Title: ABHD11 (sn-1-specific diacylglycerol lipase ABHD11) in Homo sapiens [Q8NFV4] (entries 1 to 235 of 707)

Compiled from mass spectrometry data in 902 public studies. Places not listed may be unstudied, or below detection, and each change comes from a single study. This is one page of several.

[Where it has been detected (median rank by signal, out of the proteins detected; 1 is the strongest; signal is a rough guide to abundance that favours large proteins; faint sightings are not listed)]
- jejunal enteroids: no. 160 of 6700 (1 study)
- prostate tumor orthograft (Homo sapiens with Mus musculus): no. 130 of 3000 (1 study)
- jejunal enterocytes: no. 200 of 6200 (1 study)
- jejunal mucosa: no. 220 of 6400 (1 study)
- OVSAHO cells: no. 290 of 5000 (1 study)
- SW1463 cells: no. 520 of 8600 (1 study)
- induced hepatocytes: no. 430 of 5900 (1 study)
- LS180 cells: no. 680 of 11000 (1 study)
- prostate cancer organoids: no. 570 of 7100 (1 study)
- colon goblet cells: no. 580 of 6800 (1 study)
- occipital artery: no. 480 of 4200 (1 study)
- CaOV3 cells: no. 530 of 5000 (1 study)
- rectal cancer: no. 480 of 4000 (1 study)
- placental villi: no. 490 of 3200 (1 study)
- stem cell-derived islets: no. 590 of 4700 (1 study)
- left atrium: no. 650 of 5300 (1 study)
- patient-derived tumoroids: no. 740 of 6600 (1 study)
- placental villi (Homo sapiens with Zika virus): no. 520 of 3200 (1 study)
- 22Rv1 cells: no. 670 of 5100 (8 studies, middle half 450 to 810)
- transplanted colon organoids: no. 670 of 4700 (1 study)
- intestine: no. 500 of 2600 (1 study)
- AsPC-1 cells: no. 640 of 4000 (3 studies, 540 to 2100)
- nasal epithelium ALI culture (Homo sapiens with Severe acute respiratory syndrome coronavirus 2): no. 670 of 4300 (1 study)
- colorectal adenoma: no. 740 of 5200 (2 studies, 430 to 1100)
- LNCaP cells: no. 800 of 6000 (7 studies, 430 to 1900)
- nasal epithelium ALI culture: no. 700 of 4300 (1 study)
- enteroids: no. 880 of 6300 (1 study)
- intestinal epithelial cell monolayers: no. 820 of 5500 (1 study)
- left ventricle: no. 820 of 5000 (5 studies, 780 to 2800)
- SU.86.86 cells: no. 1000 of 7900 (1 study)
- BT-474 cells: no. 890 of 5800 (4 studies, 340 to 1300)
- intestinal organoid monolayers (Homo sapiens with microbial community): no. 930 of 6300 (1 study)
- temporal artery: no. 770 of 4200 (1 study)
- MCF-7 cells: no. 780 of 4200 (33 studies, middle half 570 to 1100)
- LNCaP AI cells: no. 990 of 6700 (1 study)
- right atrium: no. 880 of 5200 (2 studies, 680 to 1100)
- HPAF-II cells: no. 630 of 2700 (3 studies, 500 to 930)
- COR-L24 cells: no. 1100 of 8500 (1 study)
- ABC-1 cells: no. 720 of 3300 (1 study)
- right ventricle myocardium: no. 660 of 2600 (1 study)
- IGROV1 cells: no. 940 of 5200 (1 study)
- HCT-15 cells: no. 1000 of 5900 (2 studies, 520 to 1500)
- prostate: no. 910 of 4700 (2 studies, 640 to 1200)
- pancreatic ductal adenocarcinoma xenograft (Homo sapiens with Mus musculus): no. 710 of 2800 (1 study)
- liver metastasis: no. 1100 of 7000 (1 study)
- hepatocyte-like cells: no. 770 of 3300 (1 study)
- ovarian carcinoma: no. 900 of 4400 (1 study)
- colon: no. 900 of 4300 (9 studies, middle half 840 to 1200)
- ovarian tumor: no. 1200 of 7300 (3 studies, 930 to 1400)
- glioblastoma primary cells: no. 800 of 3200 (1 study)
- ACH-3P cells: no. 730 of 2600 (1 study)
- low-grade serous ovarian carcinoma cell lines: no. 1100 of 5500 (1 study)
- MCF7-TR cells: no. 810 of 3100 (1 study)
- hepatic progenitor cells: no. 860 of 3400 (1 study)
- platelets: no. 850 of 3300 (6 studies, 520 to 1300)
- interventricular septum: no. 1100 of 5400 (1 study)
- endometrium: no. 940 of 4000 (1 study)
- MDA-MB-415 cells: no. 960 of 4000 (1 study)
- colorectal tumor: no. 960 of 4000 (5 studies, 610 to 1200)
- colon mucosa: no. 920 of 3700 (4 studies, 610 to 1200)
- KM12C cells: no. 1300 of 6800 (1 study)
- VCaP cells: no. 1200 of 6300 (2 studies, 1200 to 1300)
- T47D cells: no. 1000 of 4300 (8 studies, middle half 790 to 1400)
- granulosa cells: no. 990 of 4000 (4 studies, 910 to 2500)
- KM12SM cells: no. 1300 of 6700 (1 study)
- NCI-H660 cells: no. 1500 of 9500 (1 study)
- TT cells: no. 1400 of 8100 (1 study)
- colon organoids: no. 910 of 3300 (3 studies, 700 to 1100)
- pancreatic duct-like organoids: no. 1100 of 5200 (2 studies, 1100 to 1200)
- kidney tubules: no. 1100 of 5000 (1 study)
- prostate cancer cells: no. 1400 of 7100 (3 studies, 510 to 2700)
- NUGC-4 cells: no. 790 of 2300 (1 study)
- colorectal cancer organoids: no. 1100 of 4600 (4 studies, 480 to 1700)
- pancreatic cancer cell lines: no. 980 of 3500 (1 study)
- PL45 cells: no. 820 of 2500 (1 study)
- Calu-3 cells: no. 1400 of 7400 (2 studies, 1200 to 1700)
- SiHa cells (Homo sapiens with Human papillomavirus type 16): no. 1000 of 3900 (1 study)
- gastric cancer cell lines: no. 1500 of 7500 (1 study)
- kidney: no. 1000 of 3600 (6 studies, 700 to 1400)
- heart left ventricle: no. 1100 of 4300 (4 studies, 830 to 1600)
- DKFZ-BT40 cells: no. 1300 of 5600 (1 study)
- breast tumor: no. 1000 of 3700 (8 studies, middle half 560 to 1400)
- thyroid gland: no. 1100 of 4000 (3 studies, 940 to 1800)
- AMO-1 cells: no. 1100 of 3900 (2 studies, 480 to 1700)
- air-liquid interface bronchial epithelial cultures (Homo sapiens with Rhinovirus C): no. 770 of 1900 (1 study)
- left ventricle myocardium: no. 920 of 2700 (2 studies, 710 to 1100)
- H441 cells: no. 1500 of 7600 (3 studies, 900 to 2100)
- H1299 cells: no. 1500 of 7300 (3 studies, 1000 to 2700)
- KURAMOCHI cells: no. 1300 of 5100 (1 study)
- LGG275 astrocytoma cells: no. 1300 of 5300 (1 study)
- NCM460 cells: no. 670 of 1300 (1 study)
- pancreas: no. 1200 of 4500 (5 studies, 970 to 1500)
- blood platelets: no. 1000 of 3200 (3 studies, 790 to 1700)
- CHLA-266 cells: no. 970 of 2700 (1 study)
- placenta: no. 740 of 1600 (3 studies, 380 to 1100)
- MUTZ-3 cells: no. 1200 of 4200 (1 study)
- MDA-MB-436 cells: no. 770 of 1600 (1 study)
- LS174T cells: no. 1300 of 4700 (2 studies, 1200 to 1400)
- MIA PaCa-2 cells: no. 1500 of 6100 (9 studies, middle half 1300 to 1900)
- thyroid: no. 880 of 2100 (2 studies, 680 to 1100)
- IMR-90 cells: no. 1700 of 7500 (1 study)
- GSC456 glioblastoma stem cells: no. 1600 of 7000 (1 study)
- thrombus: no. 940 of 2300 (1 study)
- lung: no. 1500 of 5800 (5 studies, 970 to 3200)
- AGS cells: no. 1400 of 5300 (3 studies, 1000 to 2200)
- kidney cortex: no. 1400 of 4600 (2 studies, 1100 to 1600)
- chorionic villi: no. 680 of 1100 (2 studies, 500 to 850)
- exocrine pancreas: no. 1600 of 5800 (2 studies, 1400 to 1700)
- EBC-1 cells: no. 1400 of 5000 (2 studies, 1400 to 1500)
- Capan-2 cells: no. 1000 of 2400 (3 studies, 630 to 1300)
- SW480 cells: no. 1700 of 6700 (8 studies, middle half 1400 to 1900)
- OE33 cells: no. 1400 of 4600 (2 studies, 1300 to 1500)
- LS1034 cells: no. 1800 of 7900 (1 study)
- iPSC-derived microglia: no. 1700 of 6500 (3 studies, 1700 to 3100)
- bone marrow plasma cells: no. 1500 of 4900 (2 studies, 1400 to 1500)
- SW480 and SW620 cells: no. 1300 of 3700 (1 study)
- DKFZ-BT66 cells: no. 1600 of 5700 (1 study)
- cultured cancer cells: no. 1900 of 8300 (1 study)
- U-87 MG cells: no. 1800 of 7400 (3 studies, 1100 to 2100)
- Merkel cell carcinoma xenograft tumor (Homo sapiens with Mus musculus): no. 2200 of 11000 (1 study)
- vertebra bone marrow: no. 1600 of 5400 (1 study)
- DLD-1 cells: no. 1400 of 4200 (8 studies, middle half 1300 to 1500)
- patient-derived glioblastoma cells: no. 1400 of 4100 (1 study)
- MNT-1 cells: no. 1700 of 5800 (2 studies, 1200 to 2100)
- iPSC-derived cardiomyocytes: no. 1700 of 6100 (6 studies, 890 to 3000)
- Calu-3 cells (Homo sapiens with Severe acute respiratory syndrome coronavirus 2): no. 1900 of 7400 (4 studies, 1200 to 2600)
- right atrial appendage: no. 1400 of 3900 (1 study)
- skeletal muscle fibers: no. 1000 of 2200 (1 study)
- LP-1 cells: no. 2000 of 8100 (1 study)
- MCF7 and T47D cells: no. 2000 of 7400 (1 study)
- PC-3 cells: no. 1800 of 6400 (9 studies, middle half 1500 to 2400)
- left atrial appendage: no. 1100 of 2200 (1 study)
- podocytes: no. 1100 of 2400 (1 study)
- SCaBER cells: no. 1700 of 5400 (1 study)
- heart: no. 1400 of 3500 (4 studies, 1100 to 1800)
- lung tumor: no. 1600 of 4700 (5 studies, 1200 to 2900)
- MKN45 cells: no. 1200 of 2400 (1 study)
- small airway: no. 1200 of 2600 (1 study)
- SaOS-2 cells: no. 1700 of 5400 (2 studies, 890 to 2600)
- cardiac organoids: no. 1700 of 5200 (2 studies, 1600 to 1800)
- HPAC cells: no. 1200 of 2400 (3 studies, 890 to 2500)
- NCI-H23 cells: no. 1800 of 6100 (2 studies, 1400 to 2300)
- BeWo b30 cells: no. 1500 of 4000 (1 study)
- HT-29 cells: no. 2000 of 7100 (6 studies, 1000 to 2200)
- kidney organoids: no. 1500 of 3800 (2 studies, 1400 to 1600)
- gastric tumor tissue: no. 940 of 1500 (1 study)
- organotypic epidermis: no. 2000 of 6700 (1 study)
- kidney tubulointerstitium: no. 2000 of 6800 (1 study)
- BT-20 cells: no. 1900 of 6000 (2 studies, 1100 to 2700)
- ileum: no. 1500 of 3500 (1 study)
- OV231 cells: no. 2100 of 7200 (1 study)
- proximal tubular epithelial cells: no. 2000 of 6400 (1 study)
- Huh1 cells: no. 1900 of 5900 (2 studies, 1800 to 2000)
- valve interstitial cells: no. 2100 of 7600 (1 study)
- GP2d cells: no. 1900 of 6200 (1 study)
- HCT116 cells: no. 1900 of 5700 (29 studies, middle half 1400 to 2200)
- cardiac microtissue: no. 1400 of 3300 (1 study)
- OE19 cells: no. 1400 of 3200 (1 study)
- bladder cancer cell lines: no. 1700 of 4900 (1 study)
- trophoblast stem cells: no. 1800 of 5200 (2 studies, 1600 to 2000)
- HCC827 cells: no. 1700 of 4500 (2 studies, 450 to 3000)
- GAMG cells: no. 2100 of 7000 (2 studies, 2000 to 2300)
- 1321N1 cells: no. 2700 of 11000 (1 study)
- myocardium: no. 1400 of 2800 (1 study)
- HCC1937 cells: no. 1600 of 4100 (1 study)
- honeycomb cyst airway: no. 1500 of 3500 (1 study)
- amnion: no. 1200 of 2100 (1 study)
- HCCLM3 cells: no. 2000 of 5800 (1 study)
- distal colon: no. 1000 of 1600 (1 study)
- astrocytes (Homo sapiens with Human immunodeficiency virus 1 with Severe acute respiratory syndrome coronavirus 2): no. 2000 of 5600 (1 study)
- duodenum: no. 1000 of 1500 (1 study)
- lung airway cells: no. 1000 of 1500 (1 study)
- KYSE-270 cells: no. 2400 of 8300 (1 study)
- diffuse intrinsic pontine glioma cells: no. 1600 of 3800 (1 study)
- proximal colon: no. 1000 of 1600 (1 study)
- induced neurons: no. 2300 of 7600 (3 studies, 1100 to 4300)
- pancreatic islets: no. 2000 of 5800 (2 studies, 1600 to 2500)
- skin tumor: no. 2100 of 6500 (1 study)
- adrenal medulla: no. 1300 of 2400 (1 study)
- lentoid bodies: no. 2500 of 8700 (1 study)
- KM12 cells: no. 2000 of 5500 (2 studies, 1600 to 2400)
- OVCAR-3 cells: no. 2500 of 8700 (2 studies)
- terminal ileum: no. 1000 of 1500 (1 study)
- H4 cells: no. 1900 of 5100 (1 study)
- SW620 cells: no. 2200 of 6700 (4 studies, 2000 to 2800)
- imBMEP-A cells: no. 1600 of 3500 (1 study)
- medulloblastoma tumor: no. 2500 of 8300 (1 study)
- primary hepatocytes: no. 2000 of 5400 (2 studies, 1700 to 2300)
- BT-549 cells: no. 2100 of 5900 (4 studies, 1700 to 3300)
- anterior lens capsule: no. 2000 of 5500 (1 study)
- Hep3B2.1-7 cells: no. 2200 of 6600 (1 study)
- JHOC-5 cells: no. 2300 of 6900 (2 studies, 1800 to 2700)
- A431 cells: no. 2400 of 7900 (3 studies, 1700 to 2900)
- peripheral blood mononuclear cells: no. 2100 of 6100 (4 studies, 2000 to 3800)
- adrenal gland: no. 2200 of 6300 (3 studies, 2100 to 2400)
- RPMI-8226 cells: no. 1900 of 4900 (3 studies, 810 to 2600)
- Ishikawa cells: no. 2000 of 5400 (2 studies, 1700 to 2300)
- Panc 10.05 cells: no. 2000 of 5500 (1 study)
- UPMM3 cells: no. 1600 of 3200 (1 study)
- astrocytes (Homo sapiens with Severe acute respiratory syndrome coronavirus 2): no. 2100 of 5600 (1 study)
- RH36 cells: no. 1800 of 4300 (1 study)
- SEM cells: no. 2500 of 8100 (1 study)
- iPSC-derived macrophages: no. 2000 of 5300 (3 studies, 1600 to 2800)
- iPSC-derived myoblasts: no. 2100 of 5700 (1 study)
- OMM2.3 cells: no. 1600 of 3300 (1 study)
- NIH:OVCAR-3 cells: no. 2000 of 4900 (1 study)
- iPSC-derived midbrain dopaminergic neurons: no. 2300 of 6800 (2 studies, 2000 to 2600)
- HT-1080 cells: no. 2600 of 8200 (3 studies, 1600 to 4300)
- MV4-11 cells: no. 2300 of 6700 (5 studies, 1500 to 2800)
- placenta barrier model: no. 2400 of 7000 (1 study)
- HPNE cells: no. 2000 of 4900 (1 study)
- dermal microvascular endothelial cells: no. 2300 of 6700 (2 studies, 1400 to 3300)
- BT12 cells: no. 1400 of 2400 (1 study)
- N/TERT-1 keratinocytes: no. 2400 of 6900 (1 study)
- skeletal muscle: no. 1900 of 4200 (5 studies, 990 to 3400)
- astrocytes: no. 2200 of 5600 (1 study)
- Caco-2 cells: no. 2000 of 4900 (6 studies, 800 to 3600)
- glioblastoma cells: no. 2300 of 6400 (5 studies, 1400 to 6200)
- exocrine pancreas parenchyma: no. 1400 of 2500 (1 study)
- bronchoalveolar lavage fluid: no. 2000 of 4600 (1 study)
- paraganglioma: no. 1700 of 3500 (1 study)
- A2780 cells: no. 2500 of 7300 (3 studies, 1400 to 3300)
- telencephalic organoids: no. 2300 of 5900 (1 study)
- hematopoietic stem cells: no. 1700 of 3500 (1 study)
- UPMM2 cells: no. 1600 of 3000 (1 study)
- SK-N-SH cells: no. 1700 of 3300 (1 study)
- microglia: no. 2500 of 7200 (1 study)
- peripheral blood leukemia cells: no. 2200 of 5600 (3 studies, 2200 to 3100)
- U251 cells: no. 2200 of 5400 (3 studies, 1400 to 4000)
- hepatocytes: no. 1800 of 3500 (7 studies, 1500 to 2800)
- breast: no. 2300 of 5900 (3 studies, 1400 to 2400)
- pancreatic tumor: no. 2700 of 8200 (2 studies, 2100 to 3300)
- KMS-34 cells: no. 2000 of 4700 (1 study)
- LX-2 cells: no. 2600 of 7300 (2 studies, 2500 to 2700)
- prefrontal cortex: no. 2800 of 8500 (1 study)